FXR1, FMR1 autosomal homolog 1, Chlorocebus sabaeus

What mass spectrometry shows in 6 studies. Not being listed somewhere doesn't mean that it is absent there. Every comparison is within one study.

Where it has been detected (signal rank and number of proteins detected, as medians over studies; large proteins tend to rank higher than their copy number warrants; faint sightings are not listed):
* Vero E6 cells (Chlorocebus sabaeus with Severe acute respiratory syndrome coronavirus 2); #580 of 4300 (5 studies, 430 to 930)
* COS-7 cells; #810 of 7900 (1 study)
* Vero E6 cells; #940 of 5100 (2 studies, 700 to 1200)